== Dynlrb1 Dynein light chain roadblock-type 1 in Rattus norvegicus ==

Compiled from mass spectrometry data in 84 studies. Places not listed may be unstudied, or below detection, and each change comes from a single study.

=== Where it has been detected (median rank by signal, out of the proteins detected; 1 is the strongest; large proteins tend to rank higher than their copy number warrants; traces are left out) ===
cortical neurons  rank 620 of 3300 (2 studies, 520 to 710)
PC12 cells  rank 640 of 3600 (3 studies, 290 to 780)
cerebral cortex  rank 730 of 3900 (1 study)
glomerulus  rank 950 of 6200 (1 study)
cardiomyocytes  rank 770 of 4000 (3 studies, 370 to 1800)
spinal dorsal horn  rank 530 of 1700 (1 study)
heart ventricle  rank 610 of 2100 (1 study)
skeletal muscle  rank 780 of 3400 (1 study)
kidney tubules  rank 1000 of 5900 (1 study)
trigeminal ganglion  rank 940 of 4800 (1 study)
cardiac fibroblasts  rank 720 of 2800 (1 study)
NR8383 macrophages  rank 540 of 1300 (1 study)
astrocytes  rank 940 of 3700 (1 study)
lung  rank 1200 of 5100 (3 studies, 620 to 1800)
retina  rank 450 of 690 (1 study)
brain  rank 920 of 2800 (7 studies, 410 to 1100)
right atrium  rank 1300 of 5700 (1 study)
left ventricle  rank 1300 of 5400 (1 study)
INS-1 cells  rank 1200 of 4600 (1 study)
bone marrow mesenchymal stromal cells  rank 1500 of 7300 (1 study)
left atrium  rank 1400 of 5600 (1 study)
muscle  rank 700 of 1400 (1 study)
heart  rank 1100 of 3200 (10 studies, middle half 910 to 1300)
neocortex  rank 1100 of 3300 (1 study)
right ventricle  rank 1400 of 5300 (1 study)
medial amygdala  rank 1400 of 4500 (1 study)
prostate  rank 1300 of 3900 (1 study)
cerebellum molecular layer  rank 1500 of 5100 (1 study)
cerebellar white matter  rank 1500 of 4900 (1 study)
spinal cord  rank 1600 of 5500 (4 studies, 630 to 2300)
hippocampus  rank 1300 of 4000 (8 studies, middle half 950 to 1600)
INS-1 832/13 cells  rank 1300 of 3200 (1 study)
thymus  rank 1400 of 3800 (1 study)
plantaris muscle  rank 780 of 1100 (1 study)
colon  rank 990 of 1800 (1 study)
RCS cells  rank 1400 of 3400 (1 study)
testis  rank 1300 of 3000 (4 studies, 880 to 1800)
visual cortex  rank 1100 of 1900 (1 study)
INS-1E cells  rank 2600 of 10000 (1 study)
kidney  rank 1400 of 2900 (5 studies, 900 to 2400)
ovary  rank 1300 of 2400 (1 study)
spleen  rank 1400 of 2600 (1 study)
cultured neuronal cells  rank 2100 of 6300 (1 study)
atrial cardiomyocytes  rank 1900 of 4400 (1 study)
heart left ventricle  rank 1800 of 3300 (4 studies, 970 to 2100)
liver  rank 1900 of 3500 (8 studies, middle half 1700 to 2200)
submandibular gland  rank 2200 of 4700 (1 study)
NR8383 cells  rank 2100 of 3700 (2 studies, 530 to 3600)
frontal cortex  rank 2600 of 5800 (2 studies, 930 to 4300)
neurointermediate lobe of pituitary  rank 3200 of 7400 (2 studies, 3000 to 3400)
oligodendrocyte precursor cells  rank 2200 of 3400 (1 study)
lateral septum  rank 2300 of 3800 (1 study)
primitive heart tube  rank 3500 of 7100 (1 study)
heart primordium  rank 4200 of 7200 (1 study)

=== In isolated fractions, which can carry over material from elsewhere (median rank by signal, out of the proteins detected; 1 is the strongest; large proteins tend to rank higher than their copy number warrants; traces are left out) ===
PC12 cells, culture medium  rank 260 of 1200 (1 study)
liver, microsomes  rank 1200 of 5400 (1 study)
INS-1E cells, cytoplasm  rank 1700 of 6800 (1 study)
INS-1E cells, nucleus  rank 2300 of 9300 (1 study)

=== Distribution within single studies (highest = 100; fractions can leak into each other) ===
brain 100, lung 51, kidney 44, heart 37, down to liver 19
fractions of INS-1E cells: cytoplasm 100, nucleus 63, whole 49, membranes 16

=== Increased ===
after vs before heartbeat initiation at E10.0 — heart primordia of Wistar rat embryos at embryonic day 10.0 — 1.9x (n=3)
7-day myotubes vs undifferentiated myoblasts — membrane-enriched fraction of rat L6 myoblast cell line differentiated into myotubes — 1.6x (n=3)
pork protein diet vs casein diet — liver of male Sprague-Dawley rats — 1.8x (n=10)

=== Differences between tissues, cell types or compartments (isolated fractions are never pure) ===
brain vs liver — Rattus norvegicus — 3.9x higher (n=3)
membrane fraction vs total lysate — Rattus norvegicus INS-1E cells — 3.7x lower (n=3)
kidney vs liver — Rattus norvegicus — 2x higher (n=3)
liver vs brain — Rattus norvegicus — 5.3x lower (n=8, technical repeats)
skeletal muscle vs liver, both fresh frozen — Rattus norvegicus — 2.2x higher (n=4)
testis vs liver, both fresh frozen — Rattus norvegicus — 1.6x higher (n=4)